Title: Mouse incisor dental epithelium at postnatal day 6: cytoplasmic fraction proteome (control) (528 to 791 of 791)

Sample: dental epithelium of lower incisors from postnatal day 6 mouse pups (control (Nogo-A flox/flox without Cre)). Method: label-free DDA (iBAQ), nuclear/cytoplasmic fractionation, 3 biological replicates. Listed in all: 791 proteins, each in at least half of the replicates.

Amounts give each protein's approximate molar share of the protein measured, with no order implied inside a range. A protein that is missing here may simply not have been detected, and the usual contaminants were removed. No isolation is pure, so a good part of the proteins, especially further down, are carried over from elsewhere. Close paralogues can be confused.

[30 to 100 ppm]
{"gene_name": "Acads", "name": "Short-chain specific acyl-CoA dehydrogenase, mitochondrial", "annotated_in": "mitochondrion"}
{"gene_name": "Acp2", "name": "Lysosomal acid phosphatase", "annotated_in": "lysosome"}
{"gene_name": "Acp4", "name": "Testicular acid phosphatase", "annotated_in": "membrane"}
{"gene_name": "Acsf2", "name": "Medium-chain acyl-CoA ligase ACSF2, mitochondrial", "annotated_in": "mitochondrion"}
{"gene_name": "Actr1a", "name": "Alpha-centractin", "annotated_in": "cytoplasm and cytoskeleton"}
{"gene_name": "Aldh6a1", "name": "Methylmalonate-semialdehyde/malonate-semialdehyde dehydrogenase [acylating], mitochondrial", "annotated_in": "mitochondrion"}
{"gene_name": "Alox12", "name": "Polyunsaturated fatty acid lipoxygenase ALOX12", "annotated_in": "cytoplasm and cytosol"}
{"gene_name": "Anp32b", "name": "Acidic leucine-rich nuclear phosphoprotein 32 family member B", "annotated_in": "nucleus"}
{"gene_name": "Ap2a2", "name": "AP-2 complex subunit alpha-2", "annotated_in": "cell membrane and membrane"}
{"gene_name": "Ap2b1", "name": "AP-2 complex subunit beta", "annotated_in": "cell membrane and membrane"}
{"gene_name": "Ap2m1", "name": "AP-2 complex subunit mu", "annotated_in": "cell membrane and membrane"}
{"gene_name": "Ap2s1", "name": "AP-2 complex subunit sigma", "annotated_in": "cell membrane and membrane"}
{"gene_name": "Apeh", "name": "Acylamino-acid-releasing enzyme", "annotated_in": "cytoplasm"}
{"gene_name": "Arpc1b", "name": "Actin-related protein 2/3 complex subunit 1B", "annotated_in": "cytoplasm and cytoskeleton"}
{"gene_name": "Atic", "name": "Bifunctional purine biosynthesis protein ATIC", "annotated_in": "cytoplasm and cytosol"}
{"gene_name": "Atp2b4", "name": "Plasma membrane calcium-transporting ATPase 4", "annotated_in": "membrane and cell projection"}
{"gene_name": "Atp6v0a1", "name": "V-type proton ATPase 116 kDa subunit a 1", "annotated_in": "cytoplasmic vesicle and clathrin-coated vesicle membrane"}
{"gene_name": "Bcl2l13", "name": "Bcl-2-like protein 13", "annotated_in": "mitochondrion"}
{"gene_name": "Cbr1", "name": "Carbonyl reductase [NADPH] 1", "annotated_in": "cytoplasm"}
{"gene_name": "Cbr3", "name": "Carbonyl reductase [NADPH] 3", "annotated_in": "cytoplasm"}
{"gene_name": "Cct4", "name": "T-complex protein 1 subunit delta", "annotated_in": "cytoplasm and melanosome"}
{"gene_name": "Cers2", "name": "Ceramide synthase 2", "annotated_in": "endoplasmic reticulum"}
{"gene_name": "Ces2e", "name": "Pyrethroid hydrolase Ces2e", "annotated_in": "microsome"}
{"gene_name": "Chd4", "name": "Chromodomain-helicase-DNA-binding protein 4", "annotated_in": "nucleus and cytoplasm"}
{"gene_name": "Clic4", "name": "Chloride intracellular channel protein 4", "annotated_in": "cytoplasm and cytoskeleton"}
{"gene_name": "Col1a1", "name": "Collagen alpha-1(I) chain", "annotated_in": "secreted and extracellular space"}
{"gene_name": "Comt", "name": "Catechol O-methyltransferase", "annotated_in": "cytoplasm and cell membrane"}
{"gene_name": "Copg1", "name": "Coatomer subunit gamma-1", "annotated_in": "cytoplasm and cytosol"}
{"gene_name": "Cops2", "name": "COP9 signalosome complex subunit 2", "annotated_in": "cytoplasm and nucleus"}
{"gene_name": "Cpne3", "name": "Copine-3", "annotated_in": "nucleus and cytoplasm"}
{"gene_name": "Cpped1", "name": "Serine/threonine-protein phosphatase CPPED1", "annotated_in": "cytoplasm"}
{"gene_name": "Cr1l", "name": "Complement component receptor 1-like protein", "annotated_in": "membrane"}
{"gene_name": "Ctnna1", "name": "Catenin alpha-1", "annotated_in": "cytoplasm and cytoskeleton"}
{"gene_name": "Dag1", "name": "Dystroglycan 1", "annotated_in": "secreted and extracellular space"}
{"gene_name": "Ddb1", "name": "DNA damage-binding protein 1", "annotated_in": "cytoplasm and nucleus"}
{"gene_name": "Ddost", "name": "Dolichyl-diphosphooligosaccharide--protein glycosyltransferase 48 kDa subunit", "annotated_in": "endoplasmic reticulum"}
{"gene_name": "Dlat", "name": "Dihydrolipoyllysine-residue acetyltransferase component of pyruvate dehydrogenase complex, mitochondrial", "annotated_in": "mitochondrion"}
{"gene_name": "Eif3b", "name": "Eukaryotic translation initiation factor 3 subunit B", "annotated_in": "cytoplasm and stress granule"}
{"gene_name": "Eng", "name": "Endoglin", "annotated_in": "cell membrane"}
{"gene_name": "Epb41l2", "name": "Band 4.1-like protein 2", "annotated_in": "cytoplasm and cytoskeleton"}
{"gene_name": "Ergic3", "name": "Endoplasmic reticulum-Golgi intermediate compartment protein 3", "annotated_in": "endoplasmic reticulum and Golgi"}
{"gene_name": "F13a1", "name": "Coagulation factor XIII A chain", "annotated_in": "cytoplasm and secreted"}
{"gene_name": "Fam234a", "name": "Protein FAM234A", "annotated_in": "membrane"}
{"gene_name": "Fcgrt", "name": "IgG receptor FcRn large subunit p51", "annotated_in": "cell membrane and endosome membrane"}
{"gene_name": "Fscn1", "name": "Fascin", "annotated_in": "cytoplasm and cytosol"}
{"gene_name": "Galk1", "name": "Galactokinase", "annotated_in": ""}
{"gene_name": "Get3", "name": "ATPase GET3", "annotated_in": "cytoplasm and endoplasmic reticulum"}
{"gene_name": "Glul", "name": "Glutamine synthetase", "annotated_in": "cytoplasm and cytosol"}
{"gene_name": "Gmfb", "name": "Glia maturation factor beta", "annotated_in": ""}
{"gene_name": "Gna11", "name": "Guanine nucleotide-binding protein subunit alpha-11", "annotated_in": "cell membrane and cytoplasm"}
{"gene_name": "Gnas", "name": "Guanine nucleotide-binding protein G(s) subunit alpha isoforms short", "annotated_in": "cell membrane"}
{"gene_name": "Gns", "name": "N-acetylglucosamine-6-sulfatase", "annotated_in": "lysosome"}
{"gene_name": "Gpalpp1", "name": "GPALPP motifs-containing protein 1", "annotated_in": ""}
{"gene_name": "Gsdma", "name": "Gasdermin-A", "annotated_in": "cytoplasm and perinuclear region"}
{"gene_name": "Hprt1", "name": "Hypoxanthine-guanine phosphoribosyltransferase", "annotated_in": "cytoplasm"}
{"gene_name": "Itga2", "name": "Integrin alpha-2", "annotated_in": "membrane"}
{"gene_name": "Itga5", "name": "Integrin alpha-5", "annotated_in": "cell membrane and cell junction"}
{"gene_name": "Itga6", "name": "Integrin alpha-6", "annotated_in": "cell membrane"}
{"gene_name": "Itgb3", "name": "Integrin beta-3", "annotated_in": "cell membrane and cell projection"}
{"gene_name": "Itgb5", "name": "Integrin beta-5", "annotated_in": "cell membrane"}
{"gene_name": "Itgb6", "name": "Integrin beta-6", "annotated_in": "cell membrane and cell junction"}
{"gene_name": "Itm2b", "name": "Integral membrane protein 2B", "annotated_in": "Golgi and cell membrane"}
{"gene_name": "Ivd", "name": "Isovaleryl-CoA dehydrogenase, mitochondrial", "annotated_in": "mitochondrion"}
{"gene_name": "Lap3", "name": "Cytosol aminopeptidase", "annotated_in": "cytoplasm"}
{"gene_name": "Lyz2", "name": "Lysozyme C-2", "annotated_in": "secreted"}
{"gene_name": "Macroh2a1", "name": "Core histone macro-H2A.1", "annotated_in": "nucleus and chromosome"}
{"gene_name": "Macroh2a2", "name": "Core histone macro-H2A.2", "annotated_in": "nucleus and chromosome"}
{"gene_name": "Me1", "name": "NADP-dependent malic enzyme", "annotated_in": "cytoplasm"}
{"gene_name": "Mtch2", "name": "Mitochondrial carrier homolog 2", "annotated_in": "mitochondrion"}
{"gene_name": "Myh1", "name": "Myosin-1", "annotated_in": "cytoplasm and myofibril"}
{"gene_name": "Nae1", "name": "NEDD8-activating enzyme E1 regulatory subunit", "annotated_in": "cell membrane"}
{"gene_name": "Naga", "name": "Alpha-N-acetylgalactosaminidase", "annotated_in": "lysosome"}
{"gene_name": "Nceh1", "name": "Neutral cholesterol ester hydrolase 1", "annotated_in": "cell membrane and microsome"}
{"gene_name": "Ncstn", "name": "Nicastrin", "annotated_in": "membrane and cytoplasmic vesicle membrane"}
{"gene_name": "Ndrg1", "name": "Protein NDRG1", "annotated_in": "cytoplasm and cytosol"}
{"gene_name": "Nedd4", "name": "E3 ubiquitin-protein ligase NEDD4", "annotated_in": "cytoplasm and nucleus"}
{"gene_name": "Nhlrc3", "name": "NHL repeat-containing protein 3", "annotated_in": ""}
{"gene_name": "Nid1", "name": "Nidogen-1", "annotated_in": "secreted and extracellular space"}
{"gene_name": "Nid2", "name": "Nidogen-2", "annotated_in": "secreted and extracellular space"}
{"gene_name": "Npc1", "name": "NPC intracellular cholesterol transporter 1", "annotated_in": "late endosome membrane and lysosome"}
{"gene_name": "Nploc4", "name": "Nuclear protein localization protein 4 homolog", "annotated_in": "cytoplasm and cytosol"}
{"gene_name": "Ogfr", "name": "Opioid growth factor receptor", "annotated_in": "cytoplasm and nucleus"}
{"gene_name": "Paics", "name": "Bifunctional phosphoribosylaminoimidazole carboxylase/phosphoribosylaminoimidazole succinocarboxamide synthetase", "annotated_in": ""}
{"gene_name": "Palmd", "name": "Palmdelphin", "annotated_in": "cytoplasm and cell projection"}
{"gene_name": "Pals2", "name": "Protein PALS2", "annotated_in": "membrane"}
{"gene_name": "Pcna", "name": "Proliferating cell nuclear antigen", "annotated_in": "nucleus"}
{"gene_name": "Pdcd6ip", "name": "Programmed cell death 6-interacting protein", "annotated_in": "cytoplasm and cytosol"}
{"gene_name": "Pdxk", "name": "Pyridoxal kinase", "annotated_in": "cytoplasm and cytosol"}
{"gene_name": "Pgm2", "name": "Phosphopentomutase", "annotated_in": "cytoplasm and cytosol"}
{"gene_name": "Pitpna", "name": "Phosphatidylinositol transfer protein alpha isoform", "annotated_in": "cytoplasm and nucleus"}
{"gene_name": "Plxdc2", "name": "Plexin domain-containing protein 2", "annotated_in": "membrane"}
{"gene_name": "Ppid", "name": "Peptidyl-prolyl cis-trans isomerase D", "annotated_in": "cytoplasm and nucleus"}
{"gene_name": "Ppp1cb", "name": "Serine/threonine-protein phosphatase PP1-beta catalytic subunit", "annotated_in": "cytoplasm and nucleus"}
{"gene_name": "Prdx3", "name": "Thioredoxin-dependent peroxide reductase, mitochondrial", "annotated_in": "mitochondrion and cytoplasm"}
{"gene_name": "Prkar2a", "name": "cAMP-dependent protein kinase type II-alpha regulatory subunit", "annotated_in": "cytoplasm and cell membrane"}
{"gene_name": "Prmt1", "name": "Protein arginine N-methyltransferase 1", "annotated_in": "nucleus and nucleoplasm"}
{"gene_name": "Prps2", "name": "Ribose-phosphate pyrophosphokinase 2", "annotated_in": ""}
{"gene_name": "Prrc1", "name": "Protein PRRC1", "annotated_in": "Golgi and cytoplasm"}
{"gene_name": "Psma4", "name": "Proteasome subunit alpha type-4", "annotated_in": "cytoplasm and nucleus"}
{"gene_name": "Psmc4", "name": "26S proteasome regulatory subunit 6B", "annotated_in": "cytoplasm and nucleus"}
{"gene_name": "Psmc6", "name": "26S proteasome regulatory subunit 10B", "annotated_in": "cytoplasm and nucleus"}
{"gene_name": "Psmd11", "name": "26S proteasome non-ATPase regulatory subunit 11", "annotated_in": ""}
{"gene_name": "Psmd2", "name": "26S proteasome non-ATPase regulatory subunit 2", "annotated_in": ""}
{"gene_name": "Psmd7", "name": "26S proteasome non-ATPase regulatory subunit 7", "annotated_in": ""}
{"gene_name": "Ptgr3", "name": "Prostaglandin reductase-3", "annotated_in": "peroxisome"}
{"gene_name": "Ptk7", "name": "Inactive tyrosine-protein kinase 7", "annotated_in": "membrane and cell junction"}
{"gene_name": "Q9CWU4", "name": "UPF0690 protein C1orf52 homolog", "annotated_in": ""}
{"gene_name": "Rab25", "name": "Ras-related protein Rab-25", "annotated_in": "cell membrane and cell projection"}
{"gene_name": "Rai14", "name": "Ankycorbin", "annotated_in": "cytoplasm and cytoskeleton"}
{"gene_name": "Rala", "name": "Ras-related protein Ral-A", "annotated_in": "cell membrane and cleavage furrow"}
{"gene_name": "Rapgef3", "name": "Rap guanine nucleotide exchange factor 3", "annotated_in": "cytoplasm and membrane"}
{"gene_name": "Rbm25", "name": "RNA-binding protein 25", "annotated_in": "nucleus and cytoplasm"}
{"gene_name": "Rpl13a", "name": "Large ribosomal subunit protein uL13", "annotated_in": "cytoplasm"}
{"gene_name": "Rpl18a", "name": "Large ribosomal subunit protein eL20", "annotated_in": "cytoplasm"}
{"gene_name": "Rps12", "name": "Small ribosomal subunit protein eS12", "annotated_in": "nucleus and nucleolus"}
{"gene_name": "Sec31a", "name": "Protein transport protein Sec31A", "annotated_in": "cytoplasm and cytoplasmic vesicle"}
{"gene_name": "Septin9", "name": "Septin-9", "annotated_in": "cytoplasm and cytoskeleton"}
{"gene_name": "Slc13a5", "name": "Na(+)/citrate cotransporter", "annotated_in": "cell membrane"}
{"gene_name": "Slc20a2", "name": "Sodium-dependent phosphate transporter 2", "annotated_in": "cell membrane and apical cell membrane"}
{"gene_name": "Slc25a20", "name": "Mitochondrial carnitine/acylcarnitine carrier protein", "annotated_in": "mitochondrion"}
{"gene_name": "Slc35f6", "name": "Solute carrier family 35 member F6", "annotated_in": "mitochondrion and lysosome"}
{"gene_name": "Slc39a8", "name": "Metal cation symporter ZIP8", "annotated_in": "cell membrane and apical cell membrane"}
{"gene_name": "Slc44a2", "name": "Choline transporter-like protein 2", "annotated_in": "cell membrane and mitochondrion"}
{"gene_name": "Slc4a4", "name": "Electrogenic sodium bicarbonate cotransporter 1", "annotated_in": "basolateral cell membrane and cell membrane"}
{"gene_name": "Slc7a5", "name": "Large neutral amino acids transporter small subunit 1", "annotated_in": "apical cell membrane and cell membrane"}
{"gene_name": "Snx2", "name": "Sorting nexin-2", "annotated_in": "early endosome membrane and cell projection"}
{"gene_name": "Snx6", "name": "Sorting nexin-6", "annotated_in": "early endosome membrane and cytoplasmic vesicle"}
{"gene_name": "Sp1", "name": "Transcription factor Sp1", "annotated_in": "nucleus and cytoplasm"}
{"gene_name": "Srrm2", "name": "Serine/arginine repetitive matrix protein 2", "annotated_in": "nucleus"}
{"gene_name": "Srsf4", "name": "Serine/arginine-rich splicing factor 4", "annotated_in": "nucleus"}
{"gene_name": "Ssb", "name": "Lupus La protein homolog", "annotated_in": "nucleus"}
{"gene_name": "Strap", "name": "Serine-threonine kinase receptor-associated protein", "annotated_in": "cytoplasm and nucleus"}
{"gene_name": "Susd2", "name": "Sushi domain-containing protein 2", "annotated_in": "cell membrane"}
{"gene_name": "Tbcb", "name": "Tubulin-folding cofactor B", "annotated_in": "cytoplasm and cytoskeleton"}
{"gene_name": "Tm9sf4", "name": "Transmembrane 9 superfamily member 4", "annotated_in": "membrane and Golgi"}
{"gene_name": "Tmem43", "name": "Transmembrane protein 43", "annotated_in": "endoplasmic reticulum and nucleus"}
{"gene_name": "Tnn", "name": "Tenascin-N", "annotated_in": "secreted and extracellular space"}
{"gene_name": "Tomm22", "name": "Mitochondrial import receptor subunit TOM22 homolog", "annotated_in": "mitochondrion"}
{"gene_name": "Tra2b", "name": "Transformer-2 protein homolog beta", "annotated_in": "nucleus"}
{"gene_name": "Trap1", "name": "Heat shock protein 75 kDa, mitochondrial", "annotated_in": "mitochondrion"}
{"gene_name": "Ttll13", "name": "Tubulin polyglutamylase TTLL13", "annotated_in": ""}
{"gene_name": "Tubb3", "name": "Tubulin beta-3 chain", "annotated_in": "cytoplasm and cytoskeleton"}
{"gene_name": "Tubb6", "name": "Tubulin beta-6 chain", "annotated_in": "cytoplasm and cytoskeleton"}
{"gene_name": "Txnrd1", "name": "Thioredoxin reductase 1, cytoplasmic", "annotated_in": "cytoplasm"}
{"gene_name": "Uap1l1", "name": "UDP-N-acetylhexosamine pyrophosphorylase-like protein 1", "annotated_in": ""}
{"gene_name": "Uba2", "name": "SUMO-activating enzyme subunit 2", "annotated_in": "cytoplasm and nucleus"}
{"gene_name": "Urod", "name": "Uroporphyrinogen decarboxylase", "annotated_in": "cytoplasm and cytosol"}
{"gene_name": "Uso1", "name": "General vesicular transport factor p115", "annotated_in": "cytoplasm and cytosol"}
{"gene_name": "Usp14", "name": "Ubiquitin carboxyl-terminal hydrolase 14", "annotated_in": "cytoplasm and cell membrane"}
{"gene_name": "Vdac3", "name": "Non-selective voltage-gated ion channel VDAC3", "annotated_in": "mitochondrion and membrane"}
{"gene_name": "Vwa5a", "name": "von Willebrand factor A domain-containing protein 5A", "annotated_in": ""}
{"gene_name": "Wbp11", "name": "WW domain-binding protein 11", "annotated_in": "nucleus and cytoplasm"}

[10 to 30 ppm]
{"gene_name": "Aars1", "protein": "Alanine--tRNA ligase, cytoplasmic", "annotated_in": "cytoplasm and nucleus"}
{"gene_name": "Abhd14b", "protein": "Putative protein-lysine deacylase ABHD14B", "annotated_in": "cytoplasm and nucleus"}
{"gene_name": "Acat2", "protein": "Acetyl-CoA acetyltransferase, cytosolic", "annotated_in": "cytoplasm and cytosol"}
{"gene_name": "Adss2", "protein": "Adenylosuccinate synthetase isozyme 2", "annotated_in": "cytoplasm and mitochondrion"}
{"gene_name": "Aimp1", "protein": "Aminoacyl tRNA synthase complex-interacting multifunctional protein 1", "annotated_in": "nucleus and cytoplasm"}
{"gene_name": "Akap9", "protein": "A-kinase anchor protein 9", "annotated_in": "Golgi and cytoplasm"}
{"gene_name": "Akr1b8", "protein": "Aldose reductase-related protein 2", "annotated_in": "cytoplasm"}
{"gene_name": "Aldh1a3", "protein": "Retinaldehyde dehydrogenase 3", "annotated_in": "cytoplasm"}
{"gene_name": "Aldh9a1", "protein": "4-trimethylaminobutyraldehyde dehydrogenase", "annotated_in": "cytoplasm and cytosol"}
{"gene_name": "Ap1b1", "protein": "AP-1 complex subunit beta-1", "annotated_in": "cytoplasmic vesicle and clathrin-coated vesicle membrane"}
{"gene_name": "Appl1", "protein": "DCC-interacting protein 13-alpha", "annotated_in": "early endosome membrane and nucleus"}
{"gene_name": "Atp11a", "protein": "Phospholipid-transporting ATPase IH", "annotated_in": "cell membrane and early endosome"}
{"gene_name": "Atp1a3", "protein": "Sodium/potassium-transporting ATPase subunit alpha-3", "annotated_in": "cell membrane"}
{"gene_name": "Btbd8", "protein": "BTB/POZ domain-containing protein 8", "annotated_in": "cell projection and axon"}
{"gene_name": "Bzw1", "protein": "eIF5-mimic protein 2", "annotated_in": ""}
{"gene_name": "Cdk5/Cdk1/Cdk3/…", "protein": "Cyclin-dependent kinase 5", "annotated_in": "nucleus and cytoplasm"}
{"gene_name": "Clptm1", "protein": "Putative lipid scramblase CLPTM1", "annotated_in": "membrane"}
{"gene_name": "Csad", "protein": "Cysteine sulfinic acid decarboxylase", "annotated_in": ""}
{"gene_name": "Ctbs", "protein": "Di-N-acetylchitobiase", "annotated_in": "lysosome"}
{"gene_name": "Ctdp1", "protein": "RNA polymerase II subunit A C-terminal domain phosphatase", "annotated_in": "nucleus and cytoplasm"}
{"gene_name": "Ctnnb1", "protein": "Catenin beta-1", "annotated_in": "cytoplasm and nucleus"}
{"gene_name": "Dbn1", "protein": "Drebrin", "annotated_in": "cytoplasm and cell projection"}
{"gene_name": "Dcps", "protein": "m7GpppX diphosphatase", "annotated_in": "cytoplasm and nucleus"}
{"gene_name": "Ddx3x/D1Pas1", "protein": "ATP-dependent RNA helicase DDX3X", "annotated_in": "cell membrane and nucleus"}
{"gene_name": "Dnpep", "protein": "Aspartyl aminopeptidase", "annotated_in": "cytoplasm"}
{"gene_name": "Echdc1", "protein": "Ethylmalonyl-CoA decarboxylase", "annotated_in": "cytoplasm and cytosol"}
{"gene_name": "Efhd2", "protein": "EF-hand domain-containing protein D2", "annotated_in": "membrane raft"}
{"gene_name": "Eif3h", "protein": "Eukaryotic translation initiation factor 3 subunit H", "annotated_in": "cytoplasm"}
{"gene_name": "Emb", "protein": "Embigin", "annotated_in": "cell membrane and synapse"}
{"gene_name": "Enpep", "protein": "Glutamyl aminopeptidase", "annotated_in": "cell membrane"}
{"gene_name": "Ephb2/Btk/Epha5/…", "protein": "Ephrin type-B receptor 2", "annotated_in": "cell membrane and cell projection"}
{"gene_name": "Ephx1", "protein": "Epoxide hydrolase 1", "annotated_in": "microsome membrane and endoplasmic reticulum"}
{"gene_name": "Eprs1", "protein": "Bifunctional glutamate/proline--tRNA ligase", "annotated_in": "cytoplasm and cytosol"}
{"gene_name": "Erap1", "protein": "Endoplasmic reticulum aminopeptidase 1", "annotated_in": "endoplasmic reticulum"}
{"gene_name": "Fdps", "protein": "Farnesyl pyrophosphate synthase", "annotated_in": "cytoplasm"}
{"gene_name": "Glg1", "protein": "Golgi apparatus protein 1", "annotated_in": "cell membrane and Golgi"}
{"gene_name": "Golga4", "protein": "Golgin subfamily A member 4", "annotated_in": "cytoplasm and Golgi"}
{"gene_name": "Gspt1/Gspt2", "protein": "Eukaryotic peptide chain release factor GTP-binding subunit ERF3A", "annotated_in": ""}
{"gene_name": "H2-Ab1", "protein": "H-2 class II histocompatibility antigen, A beta chain", "annotated_in": "membrane"}
{"gene_name": "Hmgcs1", "protein": "Hydroxymethylglutaryl-CoA synthase, cytoplasmic", "annotated_in": "cytoplasm"}
{"gene_name": "Hsph1", "protein": "Heat shock protein 105 kDa", "annotated_in": "cytoplasm and nucleus"}
{"gene_name": "Igf2r", "protein": "Cation-independent mannose-6-phosphate receptor", "annotated_in": "Golgi and endosome membrane"}
{"gene_name": "Insyn2b", "protein": "INSYN2B protein", "annotated_in": ""}
{"gene_name": "Ipo7", "protein": "Importin-7", "annotated_in": "cytoplasm and nucleus"}
{"gene_name": "Itga1", "protein": "Integrin alpha-1", "annotated_in": "membrane"}
{"gene_name": "Jam3", "protein": "Junctional adhesion molecule C", "annotated_in": "cell membrane and cell junction"}
{"gene_name": "Lnpep", "protein": "Leucyl-cystinyl aminopeptidase", "annotated_in": "cell membrane and endomembrane system"}
{"gene_name": "Mrc1", "protein": "Macrophage mannose receptor 1", "annotated_in": "endosome membrane and cell membrane"}
{"gene_name": "Mtrex", "protein": "Exosome RNA helicase MTR4", "annotated_in": "nucleus and nucleoplasm"}
{"gene_name": "Myl3", "protein": "Myosin light chain 3", "annotated_in": ""}
{"gene_name": "Ndufs1", "protein": "NADH-ubiquinone oxidoreductase 75 kDa subunit, mitochondrial", "annotated_in": "mitochondrion"}
{"gene_name": "Nsdhl", "protein": "Sterol-4-alpha-carboxylate 3-dehydrogenase, decarboxylating", "annotated_in": "endoplasmic reticulum and lipid droplet"}
{"gene_name": "Nsf", "protein": "Vesicle-fusing ATPase", "annotated_in": "cytoplasm"}
{"gene_name": "Pak2", "protein": "Serine/threonine-protein kinase PAK 2", "annotated_in": "cytoplasm and nucleus"}
{"gene_name": "Pfas", "protein": "Phosphoribosylformylglycinamidine synthase", "annotated_in": "cytoplasm"}
{"gene_name": "Pgghg", "protein": "Protein-glucosylgalactosylhydroxylysine glucosidase", "annotated_in": ""}
{"gene_name": "Phb1", "protein": "Prohibitin 1", "annotated_in": "mitochondrion and nucleus"}
{"gene_name": "Plaa", "protein": "Phospholipase A-2-activating protein", "annotated_in": "nucleus and cytoplasm"}
{"gene_name": "Plaur", "protein": "Urokinase plasminogen activator surface receptor", "annotated_in": "cell membrane and secreted"}
{"gene_name": "Pmpca", "protein": "Mitochondrial-processing peptidase subunit alpha", "annotated_in": "mitochondrion"}
{"gene_name": "Pmpcb", "protein": "Mitochondrial-processing peptidase subunit beta", "annotated_in": "mitochondrion"}
{"gene_name": "Ppm1g", "protein": "Protein phosphatase 1G", "annotated_in": "nucleus and membrane"}
{"gene_name": "Ppp2r2a", "protein": "Serine/threonine-protein phosphatase 2A 55 kDa regulatory subunit B alpha isoform", "annotated_in": ""}
{"gene_name": "Ppp5c", "protein": "Serine/threonine-protein phosphatase 5", "annotated_in": "nucleus and cytoplasm"}
{"gene_name": "Prkar2b", "protein": "cAMP-dependent protein kinase type II-beta regulatory subunit", "annotated_in": "cytoplasm and cell membrane"}
{"gene_name": "Prnp", "protein": "Major prion protein", "annotated_in": "cell membrane and Golgi"}
{"gene_name": "Psmc1", "protein": "26S proteasome regulatory subunit 4", "annotated_in": "cytoplasm and nucleus"}
{"gene_name": "Psmd1", "protein": "26S proteasome non-ATPase regulatory subunit 1", "annotated_in": ""}
{"gene_name": "Psmd6", "protein": "26S proteasome non-ATPase regulatory subunit 6", "annotated_in": ""}
{"gene_name": "Rab8a", "protein": "Ras-related protein Rab-8A", "annotated_in": "cell membrane and Golgi"}
{"gene_name": "Rabep2", "protein": "Rab GTPase-binding effector protein 2", "annotated_in": "cytoplasm and early endosome"}
{"gene_name": "Rbm27", "protein": "RNA-binding protein 27", "annotated_in": "cytoplasm and nucleus"}
{"gene_name": "Rhob", "protein": "Rho-related GTP-binding protein RhoB", "annotated_in": "late endosome membrane and cell membrane"}
{"gene_name": "Rprd2", "protein": "Regulation of nuclear pre-mRNA domain-containing protein 2", "annotated_in": ""}
{"gene_name": "Sf3b3", "protein": "Splicing factor 3B subunit 3", "annotated_in": "nucleus"}
{"gene_name": "Slc25a24", "protein": "Mitochondrial adenyl nucleotide antiporter SLC25A24", "annotated_in": "mitochondrion"}
{"gene_name": "Snap91", "protein": "Clathrin coat assembly protein AP180", "annotated_in": "cell membrane and membrane"}
{"gene_name": "Snx5", "protein": "Sorting nexin-5", "annotated_in": "endosome and early endosome"}
{"gene_name": "Sppl2a", "protein": "Signal peptide peptidase-like 2A", "annotated_in": "late endosome membrane and lysosome"}
{"gene_name": "Stom", "protein": "Stomatin", "annotated_in": "cell membrane and cytoplasm"}
{"gene_name": "Sycp1", "protein": "Synaptonemal complex protein 1", "annotated_in": "nucleus and chromosome"}
{"gene_name": "Timp2", "protein": "Metalloproteinase inhibitor 2", "annotated_in": "secreted"}
{"gene_name": "Tln1", "protein": "Talin-1", "annotated_in": "cell projection and ruffle membrane"}
{"gene_name": "Uba6", "protein": "Ubiquitin-like modifier-activating enzyme 6", "annotated_in": ""}
{"gene_name": "Ugdh", "protein": "UDP-glucose 6-dehydrogenase", "annotated_in": ""}
{"gene_name": "Uggt1", "protein": "UDP-glucose:glycoprotein glucosyltransferase 1", "annotated_in": "endoplasmic reticulum"}
{"gene_name": "Xdh", "protein": "Xanthine dehydrogenase/oxidase", "annotated_in": "cytoplasm and peroxisome"}
{"gene_name": "Xpnpep1", "protein": "Xaa-Pro aminopeptidase 1", "annotated_in": "cytoplasm and cytosol"}

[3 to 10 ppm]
{"gene": "Afp", "description": "Alpha-fetoprotein", "annotated_in": "secreted"}
{"gene": "Bahcc1", "description": "BAH and coiled-coil domain-containing protein 1", "annotated_in": ""}
{"gene": "Cand1", "description": "Cullin-associated NEDD8-dissociated protein 1", "annotated_in": "cytoplasm and nucleus"}
{"gene": "Col18a1", "description": "Collagen alpha-1(XVIII) chain", "annotated_in": "secreted and extracellular space"}
{"gene": "Crocc", "description": "Rootletin", "annotated_in": "cytoplasm and cytoskeleton"}
{"gene": "FAM120A", "description": "Constitutive coactivator of PPAR-gamma-like protein 1", "annotated_in": "cytoplasm and cell membrane"}
{"gene": "Gab1", "description": "GRB2-associated-binding protein 1", "annotated_in": ""}
{"gene": "Gls", "description": "Glutaminase kidney isoform, mitochondrial", "annotated_in": "mitochondrion and cytoplasm"}
{"gene": "Gripap1", "description": "GRIP1-associated protein 1", "annotated_in": "early endosome membrane and recycling endosome membrane"}
{"gene": "Ipo5", "description": "Importin-5", "annotated_in": "cytoplasm and nucleus"}
{"gene": "Isyna1", "description": "Inositol-3-phosphate synthase 1", "annotated_in": "cytoplasm"}
{"gene": "Itga11", "description": "Integrin alpha-11", "annotated_in": "membrane"}
{"gene": "Itgb4", "description": "Integrin beta-4", "annotated_in": "cell membrane and cell junction"}
{"gene": "Kank2", "description": "KN motif and ankyrin repeat domain-containing protein 2", "annotated_in": "cytoplasm and mitochondrion"}
{"gene": "Map1a", "description": "Microtubule-associated protein 1A", "annotated_in": "cytoplasm and cytoskeleton"}
{"gene": "Mcm10", "description": "Protein MCM10 homolog", "annotated_in": "nucleus"}
{"gene": "Nln", "description": "Neurolysin, mitochondrial", "annotated_in": "mitochondrion and cytoplasm"}
{"gene": "Orc1", "description": "Origin recognition complex subunit 1", "annotated_in": "nucleus"}
{"gene": "Ppp4r3a", "description": "Serine/threonine-protein phosphatase 4 regulatory subunit 3A", "annotated_in": "cytoplasm and cytoskeleton"}
{"gene": "Rtf1", "description": "RNA polymerase-associated protein RTF1 homolog", "annotated_in": "nucleus and nucleoplasm"}
{"gene": "Sgsm2/Sgsm1", "description": "Small G protein signaling modulator 2", "annotated_in": "cytoplasm and melanosome"}
{"gene": "Tnpo2", "description": "Transportin-2", "annotated_in": "cytoplasm and nucleus"}
{"gene": "Ttc38", "description": "Tetratricopeptide repeat protein 38", "annotated_in": ""}

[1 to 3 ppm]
{"gene_name": "Ttn", "name": "Titin", "annotated_in": "cytoplasm and nucleus"}